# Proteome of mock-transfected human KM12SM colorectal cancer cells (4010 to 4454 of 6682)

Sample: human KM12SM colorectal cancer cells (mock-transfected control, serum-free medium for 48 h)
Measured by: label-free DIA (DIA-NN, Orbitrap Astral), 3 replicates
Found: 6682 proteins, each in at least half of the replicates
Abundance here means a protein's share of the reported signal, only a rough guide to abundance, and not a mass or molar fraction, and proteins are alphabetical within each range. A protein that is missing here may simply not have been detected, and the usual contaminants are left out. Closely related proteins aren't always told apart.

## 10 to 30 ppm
ABCC4
ABL2
ABTB3
ACADS
ACSM3
ACTG2
ACTMAP
ACTR5
AGAP3
ALAD
ALMS1
ANAPC1
ANKRD28
APIP
APOBEC3F
ARAP1
ARFGAP3
ARFGEF3
ARHGAP32
ARHGAP35
ARHGEF5
ARMT1
ARRB2
ASCC1
ASMTL
ATG9A
ATRX
B4GALT7
BACC1
BAZ2A
BCKDK
BECN1
BICD2
BID
BIN3
BIRC6
BLOC1S1
BPGM
BRAP
BRD8
BRPF1
BSPRY
BTAF1
BUD13
CBLL1
CCDC186
CCDC22
CCDC50
CCDC87
CCDC9
CCS
CDC16
CDC20
CDC37L1
CDC42BPA
CDK13
CDK5RAP1
CEP41
CEP55
CETN3
CHCHD6
CHEK2
CHID1
CHTOP
CIP2A
CKS1B
CNOT2
CNOT7
COA1
COL6A1
COMMD10
COMMD2
COX19
CPPED1
CRELD2
CSRP2
CTDP1
CTU2
CUEDC2
CWC15
CWC25
DCAF15
DCAKD
DCTN6
DCTPP1
DCUN1D3
DDHD2
DDX28
DGKA
DHX36
DLGAP4
DMD
DNMBP
DOCK9
DPH1
DTX3L
DYM
ECSIT
EEF2K
EHD2
EHF
EIF4G3
ELOA
ELOVL5
ELP2
ELP6
EMC3
EMC4
EOGT
EPHA1
ERAL1
ERBB2
ERC1
ERCC1
EWSR1
EXOSC7
EZH2
FAIM
FAR1
FARP1
FASTKD5
FBLIM1
FBXL6
FBXO45
FBXO7
FBXW9
FHOD1
FLOT1
FN1
FN3K
FNBP4
FNDC3A
FNDC3B
FOXK2
FPGS
FTSJ1
FYTTD1
GABPB1
GEMIN6
GK
GLT8D1
GMIP
GMNN
GNA13
GPALPP1
GPAT4
GPR89A/GPR89B
GPS2
GPX2
GRHL2
GTF2E1
GTPBP3
GTSE1
GULP1
GUSB
HACD2
HAUS4
HDDC3
HECTD3
HERC6
HID1
HIP1
HMCES
HMGA1
HNF4A
HOOK2
HOOK3
HSCB
IBTK
IFT52
IFT74
IFT81
IGF2R
IGFBP3
IMPA2
INCENP
INTS5
INTS7
IPO8
IRAK1
IRF2BP1
IRGQ
ITM2B
JMY
KAT8
KATNB1
KCNK1
KCT2
KIF14
KIF16B
KIF20A
KIFAP3
KIN
KITLG
KLRG2
KTI12
LDAH
LEF1
LENG9
LIMK1
LRP6
LTN1
LTV1
MACO1
MAEA
MAP7D3
MAPK4
MARK3
MASTL
MBD3
MCM10
ME3
MED16
MED6
MET
MFN1
MFN2
MGAT5
MINDY3
MIOS
MLXIP
MNAT1
MOCS3
MPHOSPH8
MPP7
MRM3
MRPL40
MRPL42
MRPS25
MRTFB
MTARC2
MTCL1
MTM1
MTRF1
MYO5C
NAA30
NAA40
NADK
NCAPG2
NCKIPSD
NDUFA11
NDUFS4
NEK3
NEMP1
NFAT5
NFIB
NFKBIA
NGLY1
NKIRAS2
NMNAT1
NOL11
NOL12
NPRL2
NRM
NSD3
NSL1
NSMCE1
NSRP1
NSUN6
NUF2
OBSCN
OS9
OXNAD1
PALS2
PARP10
PARP2
PCDHB13
PCIF1
PCLO
PCYOX1L
PFKFB3
PGGT1B
PHF10
PHF2
PHKA1
PHKA2
PIK3R4
PKN1
PLEKHF1
PLIN2
PLXNA1
PNISR
PNKD
POGZ
POLR3D
POM121C
PPP1R13L
PPP1R26
PPP1R9B
PREPL
PRIM2
PTCD1
PTPRG
PTPRK
PTRH1
PTRHD1
PUS7L
PXN
RAB27B
RAB4A
RABEPK
RAD54L
RALGAPA2
RAPGEF6
RBM27
RBM33
RBM6
RBPJ
REG4
RESF1
RFX1
RILPL1
RNASEH2A
RNASET2
RNF25
ROR1
RP9
RPF1
RPP25L
RPP30
RPS6KB1
RPS6KB2
RPUSD3
RRP7A
RXRB
SAP130
SARG
SCPEP1
SCRN2
SCRN3
SDHAF3
SELENOT
SEPSECS
SGPP1
SH3D19
SHKBP1
SIPA1L1
SIRT1
SIRT2
SLAIN2
SLC1A4
SLC25A32
SLC25A44
SLC27A3
SLC44A2
SLC4A2
SLC5A6
SLC6A6
SLMAP
SMC5
SMYD2
SNUPN
SPAST
SPECC1
SPG7
SPINT2
SQLE
SRGAP2
SSH3
STAG1
STARD3NL
STARD7
STAT3
STEEP1
STIM2
STK32C
STK4
STX18
SURF2
SUZ12
TACC1
TAF2
TAF5
TAF6
TAX1BP1
TBC1D10B
TBC1D17
TBC1D22A
TBC1D23
TBC1D5
TBC1D8B
TBL3
TENT4B
THBS1
THEM4
TIMELESS
TJP3
TK2
TMEM128
TMEM192
TMEM222
TMEM38B
TMEM51
TNKS1BP1
TONSL
TOR1A
TOR4A
TPM2
TRAPPC1
TRAPPC9
TRIM11
TRIM4
TRMT6
TTC33
TUT7
TWNK
TXNDC9
UBP1
UBR1
UCKL1
USH2A
USP1
USP13
USP22
UTP15
UTP18
UTP4
VEZF1
VPS11
VPS13A
VPS16
VPS18
VPS51
VPS52
VTI1A
WASHC4
WASHC5
WDCP
WDR13
WDR41
WDR82
WRAP73
XRN1
YRDC
ZC3H7A
ZCCHC7
ZDHHC13
ZDHHC5
ZDHHC7
ZFP36L2
ZMYM3
ZMYND8
ZNF318
ZNF324
ZNF787